ybfA (Uncharacterized protein YbfA), Escherichia coli

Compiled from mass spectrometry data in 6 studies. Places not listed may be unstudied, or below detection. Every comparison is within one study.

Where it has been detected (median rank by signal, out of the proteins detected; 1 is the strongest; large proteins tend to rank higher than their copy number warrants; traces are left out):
- biofilm  #1200 of 2400 (1 study)
- cultured cells  #1500 of 2400 (2 studies)

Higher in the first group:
- Escherichia coli K-12 cells; editing-deficient IleRS vs wild-type IleRS, both with clpB deletion and valine added: 7.2× (n=4)
- Escherichia coli K-12 cells; editing-deficient IleRS vs wild-type IleRS, both with clpB deletion and norvaline added: 6.6× (n=4)
- Escherichia coli K-12 cells; valine added vs no addition, editing-deficient IleRS with clpB deletion: 5.8× (n=4)
- Escherichia coli K-12 cells; norvaline added vs no addition, editing-deficient IleRS with clpB deletion: 4× (n=4); this study has 2 more such comparisons
- Escherichia coli BW25113 cells grown in Mueller Hinton broth, exponential phase; tolC ybjP double deletion vs wild type, exponential phase: quantified only in ΔtolC ΔybjP exponential (n=3)

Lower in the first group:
- Escherichia coli BW25113 cells grown in M9 minimal medium; glucose plus casamino acids vs glucose only, argR deletion: quantified only in argR glucose (n=3)